Title: Negative-ion lipids of perigonadal white adipose tissue from lean male mice

These samples are whole perigonadal (epididymal) fat pads from male mice on a chow diet. The perigonadal pad is the main visceral fat depot studied in mice. Lipid extracts were analysed by reversed-phase LC–MS in negative-ion mode, which detects free fatty acids, glycerophospholipids, cardiolipins and gangliosides but not stored triacylglycerols.

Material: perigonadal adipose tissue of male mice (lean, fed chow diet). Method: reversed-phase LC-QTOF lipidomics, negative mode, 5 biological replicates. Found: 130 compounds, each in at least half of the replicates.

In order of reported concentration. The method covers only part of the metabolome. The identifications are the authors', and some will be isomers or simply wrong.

• FA 18:1
• FA 18:2
• PC 18:0_18:2
• PE 16:0_22:6
• PC 16:0_18:2
• PE 18:0_18:2
• FA 16:1
• PE 18:0_20:4
• PC 16:0_18:1
• PC 18:0_18:1
• PC 18:1_18:2
• PS 38:4
• PC 16:0_16:0
• PE 18:0_18:1
• PE 18:1_18:2
• PE 16:0_18:2
• FA 20:1
• FA 20:4
• PS 40:6
• PC 18:0_20:4
• PE 16:0_20:4
• PE P-16:0/20:4
• PE 18:1_20:4
• PE P-16:0/18:1
• PE P-16:0/22:6
• PS 18:0_18:2
• PE 18:0_22:6
• CL 72:8
• PC 16:0_16:1
• PS 18:0_18:1
• PC 18:2_18:2
• PE P-18:0/20:4
• PE 16:0_18:1
• FA 20:3
• FA 20:2
• PC 18:0_20:3
• PC 16:0_18:0
• FA 22:5
• PS 40:5
• PE 18:2_18:2
• FA 17:0
• FA 22:4
• PE P-18:1/20:4
• PC 18:1_20:4
• PE P-16:0/18:2
• PE P-16:0/22:4
• PC 18:2_19:0
• PC 16:1_18:2
• PC 18:0_20:2
• PE P-18:1/18:1
• PS 38:5
• PS 38:3
• PS 40:7
• PE P-18:0/22:6
• PC 17:0_18:2
• PE 16:1_18:2
• PE 18:0_22:4
• PE 18:1_18:1
• PE 18:0_20:3
• CL 74:11
• PC 18:0_22:6
• PE P-18:0/18:1
• CL 72:7
• FA 17:1
• PE 18:0_22:5
• LPE 18:0
• PC O-18:1/16:0
• CL 74:10
• PE 16:0_16:1
• FA 22:1
• LPI 18:0
• PE 18:2_19:0
• PE 16:1_20:4
• PE 17:0_18:2
• LPE 18:1
• PE P-18:1/22:6
• PE 16:0_18:0
• CL 70:7
• FA 24:1
• LPE 16:0
• PS 36:4
• PS 37:2
• PE P-20:0/18:2
• CL 72:6
• PE 19:0_20:4
• PE 17:0_20:4
• PE O-17:1_18:1
• PE P-20:0/22:6
• FA 20:5
• CL 72:10
• CL 70:6
• LPE 22:6
• PE O-18:3_22:6
• LPE 18:2
• LPI 18:1
• PS P-18:0/18:2
• CL 74:9
• PS P-18:0/20:4
• CL 70:5
• PG 16:0_18:2
• LPE 20:0
• LPI 20:4
• LPI 16:0
• CL 74:8
• PE O-18:1_24:4
• CL 76:13
• LPE 22:4
• CL 76:12
• LPE 22:5
• PS P-18:0/18:1
• LPI 20:3
• CL 70:4
• CL 74:7
• CL 72:9
• CL 72:5
• CL 68:6
• PG 18:0_18:1
• CL 70:9
• CL 68:5
• CL 68:4
• CL 76:10
• PG 16:1_18:1
• CL 70:8
• CL 68:3
• GM3 d18:1/22:0
• GM3 d18:1/16:0
• GM3 d18:1/24:0
• GM3 d18:1/24:1
• CL 66:4
• GM3 d18:1/18:0

The top of the list is free oleic and linoleic acid, then PC 18:0_18:2, PE 16:0_22:6 and PC 16:0_18:2. Phosphatidylserines with arachidonate or docosahexaenoate (PS 38:4, PS 40:6) rank fairly high. Cardiolipins such as CL 72:8 represent the mitochondrial membrane.